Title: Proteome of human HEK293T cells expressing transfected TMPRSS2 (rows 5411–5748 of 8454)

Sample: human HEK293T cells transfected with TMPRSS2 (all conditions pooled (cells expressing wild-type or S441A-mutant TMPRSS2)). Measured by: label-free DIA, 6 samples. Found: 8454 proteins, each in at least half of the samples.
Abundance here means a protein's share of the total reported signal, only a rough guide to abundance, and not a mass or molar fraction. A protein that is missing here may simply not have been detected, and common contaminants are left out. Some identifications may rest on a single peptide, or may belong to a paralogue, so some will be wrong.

5411. OSCP1 (Protein OSCP1) [Q8WVF1]; 14 ppm
5412. MRPS33 (Small ribosomal subunit protein mS33) [Q9Y291]; 14 ppm
5413. HAUS1 (HAUS augmin-like complex subunit 1) [Q96CS2]; 14 ppm
5414. CADM2 (Cell adhesion molecule 2) [Q8N3J6]; 14 ppm
5415. ECE1 (Endothelin-converting enzyme 1) [P42892]; 14 ppm
5416. WDR76 (WD repeat-containing protein 76) [Q9H967]; 14 ppm
5417. ACSL6 (Long-chain-fatty-acid--CoA ligase 6) [Q9UKU0]; 14 ppm
5418. GULP1 (PTB domain-containing engulfment adapter protein 1) [Q9UBP9]; 14 ppm
5419. ABCD1 (ATP-binding cassette sub-family D member 1) [P33897]; 14 ppm
5420. TRIM2 (Tripartite motif-containing protein 2) [Q9C040]; 14 ppm
5421. SENP6 (Sentrin-specific protease 6) [Q9GZR1]; 14 ppm
5422. EOLA1/EOLA2 (Protein EOLA1) [Q8TE69]; 14 ppm
5423. BDH2 (Dehydrogenase/reductase SDR family member 6) [Q9BUT1]; 14 ppm
5424. APOL2 (Apolipoprotein L2) [Q9BQE5]; 14 ppm
5425. STX17 (Syntaxin-17) [P56962]; 14 ppm
5426. HMG20B (SWI/SNF-related matrix-associated actin-dependent regulator of chromatin subfamily E member 1-related) [Q9P0W2]; 14 ppm
5427. CES2 (Cocaine esterase) [O00748]; 14 ppm
5428. PRAME (Melanoma antigen preferentially expressed in tumors) [P78395]; 14 ppm
5429. BICRA (BRD4-interacting chromatin-remodeling complex-associated protein) [Q9NZM4]; 14 ppm
5430. ATXN1L (Ataxin-1-like) [P0C7T5]; 14 ppm
5431. CARD19 (Caspase recruitment domain-containing protein 19) [Q96LW7]; 14 ppm
5432. TLCD3A (TLC domain-containing protein 3A) [Q8TBR7]; 14 ppm
5433. HEXD (Hexosaminidase D) [Q8WVB3]; 14 ppm
5434. SLC5A3 (Sodium/myo-inositol cotransporter) [P53794]; 14 ppm
5435. ALKBH2 (DNA oxidative demethylase ALKBH2) [Q6NS38]; 14 ppm
5436. KANSL3 (KAT8 regulatory NSL complex subunit 3) [Q9P2N6]; 14 ppm
5437. TRAPPC10 (Trafficking protein particle complex subunit 10) [P48553]; 14 ppm
5438. SMG5 (Nonsense-mediated mRNA decay factor SMG5) [Q9UPR3]; 14 ppm
5439. UVRAG (UV radiation resistance-associated gene protein) [Q9P2Y5]; 14 ppm
5440. FAT1 (Protocadherin Fat 1) [Q14517]; 14 ppm
5441. RAB8A (Ras-related protein Rab-8A) [P61006]; 14 ppm
5442. RGPD8 (RANBP2-like and GRIP domain-containing protein 8) [O14715]; 14 ppm
5443. HAUS7 (HAUS augmin-like complex subunit 7) [Q99871]; 14 ppm
5444. ASNSD1 (Asparagine synthetase domain-containing protein 1) [Q9NWL6]; 14 ppm
5445. YAE1 (Protein YAE1 homolog) [Q9NRH1]; 14 ppm
5446. KANK2 (KN motif and ankyrin repeat domain-containing protein 2) [Q63ZY3]; 14 ppm
5447. ISL2 (Insulin gene enhancer protein ISL-2) [Q96A47]; 14 ppm
5448. SLC19A1 (Reduced folate transporter) [P41440]; 14 ppm
5449. DENND11 (DENN domain-containing protein 11) [A4D1U4]; 14 ppm
5450. ZEB2 (Zinc finger E-box-binding homeobox 2) [O60315]; 14 ppm
5451. EIF4E3 (Eukaryotic translation initiation factor 4E type 3) [Q8N5X7]; 14 ppm
5452. CETN3 (Centrin-3) [O15182]; 14 ppm
5453. ACAD11 (Acyl-CoA dehydrogenase family member 11) [Q709F0]; 14 ppm
5454. MRPL14 (Large ribosomal subunit protein uL14m) [Q6P1L8]; 14 ppm
5455. SESTD1 (SEC14 domain and spectrin repeat-containing protein 1) [Q86VW0]; 14 ppm
5456. FHIP1A (FHF complex subunit HOOK-interacting protein 1A) [Q05DH4]; 14 ppm
5457. CDV3 (Protein CDV3 homolog) [Q9UKY7]; 14 ppm
5458. TDRD7 (Tudor domain-containing protein 7) [Q8NHU6]; 14 ppm
5459. XRCC4 (DNA repair protein XRCC4) [Q13426]; 14 ppm
5460. ZCRB1 (Zinc finger CCHC-type and RNA-binding motif-containing protein 1) [Q8TBF4]; 14 ppm
5461. GEN1 (Flap endonuclease GEN homolog 1) [Q17RS7]; 14 ppm
5462. TRAPPC9 (Trafficking protein particle complex subunit 9) [Q96Q05]; 14 ppm
5463. OIP5 (Protein Mis18-beta) [O43482]; 14 ppm
5464. UNG (Uracil-DNA glycosylase) [P13051]; 14 ppm
5465. RAD54B (DNA repair and recombination protein RAD54B) [Q9Y620]; 14 ppm
5466. AGAP1 (Arf-GAP with GTPase, ANK repeat and PH domain-containing protein 1) [Q9UPQ3]; 14 ppm
5467. TXNRD3 (Thioredoxin reductase 3) [Q86VQ6]; 14 ppm
5468. SIN3B (Paired amphipathic helix protein Sin3b) [O75182]; 14 ppm
5469. FOXO3B (Forkhead box protein O3B) [A0A2Z4LIS9]; 14 ppm
5470. SESN1 (Sestrin-1) [Q9Y6P5]; 14 ppm
5471. C5orf24 (UPF0461 protein C5orf24) [Q7Z6I8]; 14 ppm
5472. PSRC1 (Proline/serine-rich coiled-coil protein 1) [Q6PGN9]; 14 ppm
5473. CDCA3 (Cell division cycle-associated protein 3) [Q99618]; 14 ppm
5474. MON1B (Vacuolar fusion protein MON1 homolog B) [Q7L1V2]; 14 ppm
5475. CHPT1 (Cholinephosphotransferase 1) [Q8WUD6]; 14 ppm
5476. TTC39A (Tetratricopeptide repeat protein 39A) [Q5SRH9]; 14 ppm
5477. CEP290 (Centrosomal protein of 290 kDa) [O15078]; 14 ppm
5478. ZNF263 (Zinc finger protein 263) [O14978]; 14 ppm, detected in 5 of 6
5479. KCTD17 (BTB/POZ domain-containing protein KCTD17) [Q8N5Z5]; 14 ppm
5480. UBTD1 (Ubiquitin domain-containing protein 1) [Q9HAC8]; 14 ppm
5481. NDRG3 (Protein NDRG3) [Q9UGV2]; 14 ppm
5482. GLMP (Glycosylated lysosomal membrane protein) [Q8WWB7]; 14 ppm
5483. CAMK2B (Calcium/calmodulin-dependent protein kinase type II subunit beta) [Q13554]; 14 ppm
5484. ACTR3B (Actin-related protein 3B) [Q9P1U1]; 14 ppm
5485. TK2 (Thymidine kinase 2, mitochondrial) [O00142]; 14 ppm
5486. AP1S2 (AP-1 complex subunit sigma-2) [P56377]; 14 ppm
5487. DOCK9 (Dedicator of cytokinesis protein 9) [Q9BZ29]; 14 ppm
5488. RICTOR (Rapamycin-insensitive companion of mTOR) [Q6R327]; 14 ppm
5489. CCDC91 (Coiled-coil domain-containing protein 91) [Q7Z6B0]; 14 ppm
5490. CTIF (CBP80/20-dependent translation initiation factor) [O43310]; 14 ppm
5491. MED27 (Mediator of RNA polymerase II transcription subunit 27) [Q6P2C8]; 14 ppm
5492. KSR1 (Kinase suppressor of Ras 1) [Q8IVT5]; 14 ppm
5493. ATF6B (Cyclic AMP-dependent transcription factor ATF-6 beta) [Q99941]; 14 ppm
5494. AARSD1 (Alanyl-tRNA editing protein Aarsd1) [Q9BTE6]; 14 ppm
5495. DVL3 (Segment polarity protein dishevelled homolog DVL-3) [Q92997]; 14 ppm
5496. MAN2A2 (Alpha-mannosidase 2x) [P49641]; 14 ppm
5497. NBEA (Neurobeachin) [Q8NFP9]; 14 ppm
5498. BAZ2A (Bromodomain adjacent to zinc finger domain protein 2A) [Q9UIF9]; 14 ppm
5499. DHRS1 (Dehydrogenase/reductase SDR family member 1) [Q96LJ7]; 14 ppm
5500. USF2 (Upstream stimulatory factor 2) [Q15853]; 14 ppm
5501. GPC6 (Glypican-6) [Q9Y625]; 14 ppm
5502. UNCX (Homeobox protein unc-4 homolog) [A6NJT0]; 14 ppm
5503. FAM161A (Protein FAM161A) [Q3B820]; 14 ppm
5504. TEX30 (Testis-expressed protein 30) [Q5JUR7]; 14 ppm
5505. METTL15 (12S rRNA N(4)-cytidine methyltransferase METTL15) [A6NJ78]; 14 ppm
5506. GFOD1 (Glucose-fructose oxidoreductase domain-containing protein 1) [Q9NXC2]; 14 ppm
5507. ABHD3 (Phospholipase ABHD3) [Q8WU67]; 14 ppm
5508. MMAA (Methylmalonic aciduria type A protein, mitochondrial) [Q8IVH4]; 14 ppm
5509. ACADL (Long-chain specific acyl-CoA dehydrogenase, mitochondrial) [P28330]; 14 ppm
5510. FAM107B (Protein FAM107B) [Q9H098]; 14 ppm
5511. COL6A2 (Collagen alpha-2(VI) chain) [P12110]; 14 ppm
5512. TBC1D22B (TBC1 domain family member 22B) [Q9NU19]; 14 ppm
5513. NUS1 (Dehydrodolichyl diphosphate synthase complex subunit NUS1) [Q96E22]; 14 ppm
5514. GRB10 (Growth factor receptor-bound protein 10) [Q13322]; 14 ppm
5515. IGSF3 (Immunoglobulin superfamily member 3) [O75054]; 14 ppm
5516. TMED1 (Transmembrane emp24 domain-containing protein 1) [Q13445]; 14 ppm
5517. SLC27A1 (Long-chain fatty acid transport protein 1) [Q6PCB7]; 14 ppm
5518. SETD7 (Histone-lysine N-methyltransferase SETD7) [Q8WTS6]; 14 ppm
5519. NUBP1 (Cytosolic Fe-S cluster assembly factor NUBP1) [P53384]; 14 ppm
5520. TRAPPC13 (Trafficking protein particle complex subunit 13) [A5PLN9]; 14 ppm
5521. PPTC7 (Protein phosphatase PTC7 homolog) [Q8NI37]; 14 ppm
5522. ZNF746 (Zinc finger protein 746) [Q6NUN9]; 14 ppm
5523. SYNGR1 (Synaptogyrin-1) [O43759]; 14 ppm
5524. SERPINB7 (Serpin B7) [O75635]; 14 ppm
5525. TTC13 (Tetratricopeptide repeat protein 13) [Q8NBP0]; 14 ppm
5526. ZBED4 (Zinc finger BED domain-containing protein 4) [O75132]; 14 ppm
5527. LMF2 (Lipase maturation factor 2) [Q9BU23]; 14 ppm
5528. ZFYVE21 (Zinc finger FYVE domain-containing protein 21) [Q9BQ24]; 14 ppm
5529. SNX30 (Sorting nexin-30) [Q5VWJ9]; 14 ppm
5530. ATP11A (Phospholipid-transporting ATPase IH) [P98196]; 14 ppm
5531. CDK18 (Cyclin-dependent kinase 18) [Q07002]; 14 ppm
5532. ABCD4 (Lysosomal cobalamin transporter ABCD4) [O14678]; 14 ppm
5533. GALNT7 (N-acetylgalactosaminyltransferase 7) [Q86SF2]; 14 ppm
5534. CEP131 (Centrosomal protein of 131 kDa) [Q9UPN4]; 14 ppm
5535. PPP2R5E (Serine/threonine-protein phosphatase 2A 56 kDa regulatory subunit epsilon isoform) [Q16537]; 14 ppm
5536. SOWAHA (Ankyrin repeat domain-containing protein SOWAHA) [Q2M3V2]; 14 ppm
5537. MAF (Transcription factor Maf) [O75444]; 14 ppm
5538. FHIP2A (FHF complex subunit HOOK interacting protein 2A) [Q5W0V3]; 14 ppm
5539. DZIP3 (E3 ubiquitin-protein ligase DZIP3) [Q86Y13]; 14 ppm
5540. MORF4L2 (Mortality factor 4-like protein 2) [Q15014]; 14 ppm
5541. ACSS2 (Acetyl-coenzyme A synthetase, cytoplasmic) [Q9NR19]; 14 ppm
5542. EFNB3 (Ephrin-B3) [Q15768]; 14 ppm
5543. TBC1D10A (TBC1 domain family member 10A) [Q9BXI6]; 13 ppm
5544. SLC39A6 (Zinc transporter ZIP6) [Q13433]; 13 ppm
5545. BORCS8 (BLOC-1-related complex subunit 8) [Q96FH0]; 13 ppm
5546. RAB12 (Ras-related protein Rab-12) [Q6IQ22]; 13 ppm
5547. SALL1 (Sal-like protein 1) [Q9NSC2]; 13 ppm
5548. RBCK1 (RanBP-type and C3HC4-type zinc finger-containing protein 1) [Q9BYM8]; 13 ppm
5549. CCNC (Cyclin-C) [P24863]; 13 ppm
5550. KBTBD11 (Kelch repeat and BTB domain-containing protein 11) [O94819]; 13 ppm
5551. CENPQ (Centromere protein Q) [Q7L2Z9]; 13 ppm
5552. CDCA2 (Cell division cycle-associated protein 2) [Q69YH5]; 13 ppm
5553. ERCC5 (DNA excision repair protein ERCC-5) [P28715]; 13 ppm
5554. RBP7 (Retinoid-binding protein 7) [Q96R05]; 13 ppm
5555. RAI1 (Retinoic acid-induced protein 1) [Q7Z5J4]; 13 ppm
5556. DTX3 (Probable E3 ubiquitin-protein ligase DTX3) [Q8N9I9]; 13 ppm
5557. CST3 (Cystatin-C) [P01034]; 13 ppm
5558. LSM1 (U6 snRNA-associated Sm-like protein LSm1) [O15116]; 13 ppm
5559. SEZ6L2 (Seizure 6-like protein 2) [Q6UXD5]; 13 ppm
5560. RREB1 (Ras-responsive element-binding protein 1) [Q92766]; 13 ppm
5561. PLEKHG4 (Puratrophin-1) [Q58EX7]; 13 ppm
5562. LSM10 (U7 snRNA-associated Sm-like protein LSm10) [Q969L4]; 13 ppm
5563. KIAA1671 (Uncharacterized protein KIAA1671) [Q9BY89]; 13 ppm
5564. DENND4B (DENN domain-containing protein 4B) [O75064]; 13 ppm
5565. RCAN1 (Calcipressin-1) [P53805]; 13 ppm
5566. SAP30L (Histone deacetylase complex subunit SAP30L) [Q9HAJ7]; 13 ppm
5567. PEAK1 (Inactive tyrosine-protein kinase PEAK1) [Q9H792]; 13 ppm
5568. TCEANC2 (Transcription elongation factor A N-terminal and central domain-containing protein 2) [Q96MN5]; 13 ppm
5569. EIPR1 (EARP and GARP complex-interacting protein 1) [Q53HC9]; 13 ppm
5570. TMED3 (Transmembrane emp24 domain-containing protein 3) [Q9Y3Q3]; 13 ppm
5571. PIBF1 (Progesterone-induced-blocking factor 1) [Q8WXW3]; 13 ppm
5572. E2F3 (Transcription factor E2F3) [O00716]; 13 ppm
5573. EPS8 (Epidermal growth factor receptor kinase substrate 8) [Q12929]; 13 ppm
5574. ZNF362 (Zinc finger protein 362) [Q5T0B9]; 13 ppm
5575. CHKA (Choline kinase alpha) [P35790]; 13 ppm
5576. MTERF3 (Transcription termination factor 3, mitochondrial) [Q96E29]; 13 ppm
5577. MCM8 (DNA helicase MCM8) [Q9UJA3]; 13 ppm
5578. MLLT3 (Protein AF-9) [P42568]; 13 ppm
5579. CD109 (CD109 antigen) [Q6YHK3]; 13 ppm
5580. COMMD1 (COMM domain-containing protein 1) [Q8N668]; 13 ppm
5581. SEPTIN3 (Neuronal-specific septin-3) [Q9UH03]; 13 ppm
5582. CHP1 (Calcineurin B homologous protein 1) [Q99653]; 13 ppm
5583. CDCA8 (Borealin) [Q53HL2]; 13 ppm
5584. POMK (Protein O-mannose kinase) [Q9H5K3]; 13 ppm
5585. FIZ1 (Flt3-interacting zinc finger protein 1) [Q96SL8]; 13 ppm
5586. IREB2 (Iron-responsive element-binding protein 2) [P48200]; 13 ppm
5587. ANKRD13D (Ankyrin repeat domain-containing protein 13D) [Q6ZTN6]; 13 ppm
5588. EVL (Ena/VASP-like protein) [Q9UI08]; 13 ppm
5589. FLT4 (Vascular endothelial growth factor receptor 3) [P35916]; 13 ppm
5590. RXRA (Retinoic acid receptor RXR-alpha) [P19793]; 13 ppm
5591. WHR1 (Winged helix repair factor 1) [P49842]; 13 ppm
5592. MAN1A2 (Mannosyl-oligosaccharide 1,2-alpha-mannosidase IB) [O60476]; 13 ppm
5593. PEX3 (Peroxisomal biogenesis factor 3) [P56589]; 13 ppm
5594. MTO1 (5-taurinomethyluridine-[tRNA] synthase subunit MTO1, mitochondrial) [Q9Y2Z2]; 13 ppm
5595. BCAR1 (Breast cancer anti-estrogen resistance protein 1) [P56945]; 13 ppm
5596. NET1 (Neuroepithelial cell-transforming gene 1 protein) [Q7Z628]; 13 ppm
5597. IFI30 (Gamma-interferon-inducible lysosomal thiol reductase) [P13284]; 13 ppm
5598. H6PD (GDH/6PGL endoplasmic bifunctional protein) [O95479]; 13 ppm
5599. AHDC1 (Transcription factor Gibbin) [Q5TGY3]; 13 ppm
5600. QRICH1 (Transcriptional regulator QRICH1) [Q2TAL8]; 13 ppm
5601. ATXN7 (Ataxin-7) [O15265]; 13 ppm
5602. RAP2A (Ras-related protein Rap-2a) [P10114]; 13 ppm
5603. MET (Hepatocyte growth factor receptor) [P08581]; 13 ppm
5604. ALG14 (UDP-N-acetylglucosamine transferase subunit ALG14) [Q96F25]; 13 ppm
5605. RSPRY1 (RING finger and SPRY domain-containing protein 1) [Q96DX4]; 13 ppm
5606. SPATS2 (Spermatogenesis-associated serine-rich protein 2) [Q86XZ4]; 13 ppm
5607. CDAN1 (Codanin-1) [Q8IWY9]; 13 ppm
5608. ZBTB44 (Zinc finger and BTB domain-containing protein 44) [Q8NCP5]; 13 ppm
5609. CDR2 (Cerebellar degeneration-related protein 2) [Q01850]; 13 ppm
5610. CENPT (Centromere protein T) [Q96BT3]; 13 ppm
5611. LIG4 (DNA ligase 4) [P49917]; 13 ppm
5612. RECQL5 (ATP-dependent DNA helicase Q5) [O94762]; 13 ppm
5613. MKRN2 (E3 ubiquitin-protein ligase makorin-2) [Q9H000]; 13 ppm
5614. AP3M2 (AP-3 complex subunit mu-2) [P53677]; 13 ppm
5615. KLHDC4 (Kelch domain-containing protein 4) [Q8TBB5]; 13 ppm
5616. HOXA5 (Homeobox protein Hox-A5) [P20719]; 13 ppm
5617. STYX (Serine/threonine/tyrosine-interacting protein) [Q8WUJ0]; 13 ppm
5618. LONRF2 (LON peptidase N-terminal domain and RING finger protein 2) [Q1L5Z9]; 13 ppm
5619. NIPSNAP3A (Protein NipSnap homolog 3A) [Q9UFN0]; 13 ppm
5620. ZNF280D (Zinc finger protein 280D) [Q6N043]; 13 ppm
5621. C9orf78 (Splicing factor C9orf78) [Q9NZ63]; 13 ppm
5622. VKORC1 (Vitamin K epoxide reductase complex subunit 1) [Q9BQB6]; 13 ppm
5623. GNL3L (Guanine nucleotide-binding protein-like 3-like protein) [Q9NVN8]; 13 ppm
5624. APLP2 (Amyloid beta precursor like protein 2) [Q06481]; 13 ppm
5625. RNF146 (E3 ubiquitin-protein ligase RNF146) [Q9NTX7]; 13 ppm
5626. VPS72 (Vacuolar protein sorting-associated protein 72 homolog) [Q15906]; 13 ppm
5627. ARHGAP27 (Rho GTPase-activating protein 27) [Q6ZUM4]; 13 ppm
5628. ANO6 (Anoctamin-6) [Q4KMQ2]; 13 ppm
5629. LENG9 (Leukocyte receptor cluster member 9) [Q96B70]; 13 ppm
5630. ZNF628 (Zinc finger protein 628) [Q5EBL2]; 13 ppm
5631. MRPL42 (Large ribosomal subunit protein mL42) [Q9Y6G3]; 13 ppm
5632. AP5S1 (AP-5 complex subunit sigma-1) [Q9NUS5]; 13 ppm
5633. SNX29 (Sorting nexin-29) [Q8TEQ0]; 13 ppm
5634. SEC14L2 (SEC14-like protein 2) [O76054]; 13 ppm
5635. PHKA1 (Phosphorylase b kinase regulatory subunit alpha, skeletal muscle isoform) [P46020]; 13 ppm
5636. SPOP (Speckle-type POZ protein) [O43791]; 13 ppm
5637. ARHGAP32 (Rho GTPase-activating protein 32) [A7KAX9]; 13 ppm
5638. JADE1 (Protein Jade-1) [Q6IE81]; 13 ppm
5639. NEBL (Nebulette) [O76041]; 13 ppm
5640. DNMBP (Dynamin-binding protein) [Q6XZF7]; 13 ppm
5641. KCTD2 (BTB/POZ domain-containing protein KCTD2) [Q14681]; 13 ppm
5642. MIDEAS (Mitotic deacetylase-associated SANT domain protein) [Q6PJG2]; 13 ppm
5643. SIL1 (Nucleotide exchange factor SIL1) [Q9H173]; 13 ppm
5644. MICAL1 ([F-actin]-monooxygenase MICAL1) [Q8TDZ2]; 13 ppm
5645. PIAS1 (E3 SUMO-protein ligase PIAS1) [O75925]; 13 ppm
5646. TRAM1 (Translocating chain-associated membrane protein 1) [Q15629]; 13 ppm
5647. KLHL11 (Kelch-like protein 11) [Q9NVR0]; 13 ppm
5648. MVP (Major vault protein) [Q14764]; 13 ppm
5649. WWOX (WW domain-containing oxidoreductase) [Q9NZC7]; 13 ppm
5650. WDR37 (WD repeat-containing protein 37) [Q9Y2I8]; 13 ppm
5651. VPS13B (Intermembrane lipid transfer protein VPS13B) [Q7Z7G8]; 13 ppm
5652. CDK8 (Cyclin-dependent kinase 8) [P49336]; 13 ppm
5653. TEFM (Transcription elongation factor, mitochondrial) [Q96QE5]; 13 ppm
5654. CD320 (CD320 antigen) [Q9NPF0]; 13 ppm
5655. EURL (Protein EURL homolog) [Q9NYK6]; 13 ppm
5656. RNF169 (E3 ubiquitin-protein ligase RNF169) [Q8NCN4]; 13 ppm
5657. PHYH (Phytanoyl-CoA dioxygenase, peroxisomal) [O14832]; 13 ppm
5658. SCRN2 (Secernin-2) [Q96FV2]; 13 ppm
5659. METAP1D (Methionine aminopeptidase 1D, mitochondrial) [Q6UB28]; 13 ppm
5660. MYD88 (Myeloid differentiation primary response protein MyD88) [Q99836]; 13 ppm
5661. TBC1D22A (TBC1 domain family member 22A) [Q8WUA7]; 13 ppm
5662. YKT6 (Synaptobrevin homolog YKT6) [O15498]; 13 ppm
5663. LYSMD3 (LysM and putative peptidoglycan-binding domain-containing protein 3) [Q7Z3D4]; 13 ppm
5664. TENM3 (Teneurin-3) [Q9P273]; 13 ppm
5665. ADAT1 (tRNA-specific adenosine deaminase 1) [Q9BUB4]; 13 ppm
5666. LYRM2 (LYR motif-containing protein 2) [Q9NU23]; 13 ppm
5667. KCTD6 (BTB/POZ domain-containing protein KCTD6) [Q8NC69]; 13 ppm
5668. CPTP (Ceramide-1-phosphate transfer protein) [Q5TA50]; 13 ppm
5669. ANKRD39 (Ankyrin repeat domain-containing protein 39) [Q53RE8]; 13 ppm
5670. HAUS2 (HAUS augmin-like complex subunit 2) [Q9NVX0]; 13 ppm
5671. AGPAT2 (1-acyl-sn-glycerol-3-phosphate acyltransferase beta) [O15120]; 13 ppm
5672. LIMD2 (LIM domain-containing protein 2) [Q9BT23]; 13 ppm
5673. CCDC88C (Protein Daple) [Q9P219]; 13 ppm
5674. HAUS8 (HAUS augmin-like complex subunit 8) [Q9BT25]; 13 ppm
5675. TRIOBP (TRIO and F-actin-binding protein) [Q9H2D6]; 13 ppm
5676. SMPD1 (Sphingomyelin phosphodiesterase) [P17405]; 13 ppm
5677. RBM18 (Probable RNA-binding protein 18) [Q96H35]; 13 ppm
5678. PPHLN1 (Periphilin-1) [Q8NEY8]; 13 ppm
5679. TNS3 (Tensin-3) [Q68CZ2]; 13 ppm
5680. PDLIM2 (PDZ and LIM domain protein 2) [Q96JY6]; 13 ppm
5681. UBE2Z (Ubiquitin-conjugating enzyme E2 Z) [Q9H832]; 13 ppm
5682. SRXN1 (Sulfiredoxin-1) [Q9BYN0]; 13 ppm
5683. KDM6A (Lysine-specific demethylase 6A) [O15550]; 13 ppm
5684. CEMIP2 (Cell surface hyaluronidase CEMIP2) [Q9UHN6]; 13 ppm
5685. PPP4R1 (Serine/threonine-protein phosphatase 4 regulatory subunit 1) [Q8TF05]; 13 ppm
5686. YAF2 (YY1-associated factor 2) [Q8IY57]; 13 ppm
5687. BRCA1 (Breast cancer type 1 susceptibility protein) [P38398]; 13 ppm
5688. WDR17 (WD repeat-containing protein 17) [Q8IZU2]; 13 ppm
5689. TMT1B (Thiol S-methyltransferase TMT1B) [Q6UX53]; 13 ppm
5690. RASAL2 (Ras GTPase-activating protein nGAP) [Q9UJF2]; 13 ppm
5691. SOS1 (Son of sevenless homolog 1) [Q07889]; 13 ppm
5692. SUV39H2 (Histone-lysine N-methyltransferase SUV39H2) [Q9H5I1]; 13 ppm
5693. GNAI1 (Guanine nucleotide-binding protein G(i) subunit alpha-1) [P63096]; 13 ppm
5694. ATRIP (ATR-interacting protein) [Q8WXE1]; 13 ppm
5695. PIK3R2 (Phosphatidylinositol 3-kinase regulatory subunit beta) [O00459]; 13 ppm
5696. PUS3 (tRNA pseudouridine(38/39) synthase) [Q9BZE2]; 13 ppm
5697. ZNF747 (Zinc finger protein 747) [Q9BV97]; 13 ppm
5698. ZNF292 (Zinc finger protein 292) [O60281]; 13 ppm
5699. CEP112 (Centrosomal protein of 112 kDa) [Q8N8E3]; 13 ppm
5700. SZT2 (KICSTOR complex protein SZT2) [Q5T011]; 13 ppm
5701. PARD6B (Partitioning defective 6 homolog beta) [Q9BYG5]; 13 ppm
5702. TANGO6 (Transport and Golgi organization protein 6 homolog) [Q9C0B7]; 13 ppm
5703. ZFHX4 (Zinc finger homeobox protein 4) [Q86UP3]; 13 ppm
5704. PPP1R3D (Protein phosphatase 1 regulatory subunit 3D) [O95685]; 13 ppm
5705. CHCHD1 (Small ribosomal subunit protein mS37) [Q96BP2]; 13 ppm
5706. PLCL2 (Inactive phospholipase C-like protein 2) [Q9UPR0]; 13 ppm
5707. CDC42EP2 (Cdc42 effector protein 2) [O14613]; 12 ppm
5708. POT1 (Protection of telomeres protein 1) [Q9NUX5]; 12 ppm
5709. FHIP1B (FHF complex subunit HOOK-interacting protein 1B) [Q8N612]; 12 ppm
5710. LONP2 (Lon protease homolog 2, peroxisomal) [Q86WA8]; 12 ppm
5711. ZNF131 (Zinc finger protein 131) [P52739]; 12 ppm
5712. GNG2 (Guanine nucleotide-binding protein G(I)/G(S)/G(O) subunit gamma-2) [P59768]; 12 ppm
5713. GTF2E1 (General transcription factor IIE subunit 1) [P29083]; 12 ppm
5714. BSDC1 (BSD domain-containing protein 1) [Q9NW68]; 12 ppm
5715. PCGF2 (Polycomb group RING finger protein 2) [P35227]; 12 ppm
5716. CENPM (Centromere protein M) [Q9NSP4]; 12 ppm
5717. PRKAR2B (cAMP-dependent protein kinase type II-beta regulatory subunit) [P31323]; 12 ppm
5718. TNIP1 (TNFAIP3-interacting protein 1) [Q15025]; 12 ppm
5719. PUSL1 (tRNA pseudouridine synthase-like 1) [Q8N0Z8]; 12 ppm
5720. TMEM106B (Transmembrane protein 106B) [Q9NUM4]; 12 ppm
5721. MAGI3 (Membrane-associated guanylate kinase, WW and PDZ domain-containing protein 3) [Q5TCQ9]; 12 ppm
5722. LPIN2 (Phosphatidate phosphatase LPIN2) [Q92539]; 12 ppm
5723. HELZ2 (3'-5' exoribonuclease HELZ2) [Q9BYK8]; 12 ppm
5724. ARNT (Aryl hydrocarbon receptor nuclear translocator) [P27540]; 12 ppm
5725. GFPT2 (Glutamine--fructose-6-phosphate aminotransferase [isomerizing] 2) [O94808]; 12 ppm
5726. TERF1 (Telomeric repeat-binding factor 1) [P54274]; 12 ppm
5727. ASTE1 (Single-strand DNA endonuclease ASTE1) [Q2TB18]; 12 ppm
5728. MPLKIP (M-phase-specific PLK1-interacting protein) [Q8TAP9]; 12 ppm
5729. TYW3 (tRNA wybutosine-synthesizing protein 3 homolog) [Q6IPR3]; 12 ppm
5730. PRR36 (Proline-rich protein 36) [Q9H6K5]; 12 ppm
5731. TNKS (Poly [ADP-ribose] polymerase tankyrase-1) [O95271]; 12 ppm
5732. HECW2 (E3 ubiquitin-protein ligase HECW2) [Q9P2P5]; 12 ppm
5733. LRRC8D (Volume-regulated anion channel subunit LRRC8D) [Q7L1W4]; 12 ppm
5734. LRFN1 (Leucine-rich repeat and fibronectin type III domain-containing protein 1) [Q9P244]; 12 ppm
5735. IBTK (Inhibitor of Bruton tyrosine kinase) [Q9P2D0]; 12 ppm
5736. STRADA (STE20-related kinase adapter protein alpha) [Q7RTN6]; 12 ppm
5737. SOX9 (Transcription factor SOX-9) [P48436]; 12 ppm
5738. SECISBP2 (Selenocysteine insertion sequence-binding protein 2) [Q96T21]; 12 ppm
5739. MIER3 (Mesoderm induction early response protein 3) [Q7Z3K6]; 12 ppm
5740. ATAT1 (Alpha-tubulin N-acetyltransferase 1) [Q5SQI0]; 12 ppm
5741. FIG4 (Polyphosphoinositide phosphatase) [Q92562]; 12 ppm
5742. RAB35 (Ras-related protein Rab-35) [Q15286]; 12 ppm
5743. RPS6KA4 (Ribosomal protein S6 kinase alpha-4) [O75676]; 12 ppm
5744. ZFAND5 (AN1-type zinc finger protein 5) [O76080]; 12 ppm
5745. BAG1 (BAG family molecular chaperone regulator 1) [Q99933]; 12 ppm
5746. HSP90AA4P (Putative heat shock protein HSP 90-alpha A4) [Q58FG1]; 12 ppm
5747. ARL14EP (ARL14 effector protein) [Q8N8R7]; 12 ppm
5748. NYNRIN (Protein NYNRIN) [Q9P2P1]; 12 ppm